## RHTO_01523 – Ribosome biogenesis protein Sqt1, Rhodotorula toruloides

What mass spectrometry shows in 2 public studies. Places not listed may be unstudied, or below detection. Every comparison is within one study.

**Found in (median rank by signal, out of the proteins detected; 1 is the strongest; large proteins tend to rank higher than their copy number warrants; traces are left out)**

cultured cells	#1400 of 3000 (2 studies, 1300 to 1400)

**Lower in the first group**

120 h stationary phase vs 48 h exponential phase — Rhodotorula toruloides cells grown on xylose in batch bioreactors — 3.2-fold (n=3)
168 h late stationary phase vs 48 h exponential phase — Rhodotorula toruloides cells grown on xylose in batch bioreactors — 4.8-fold (n=3)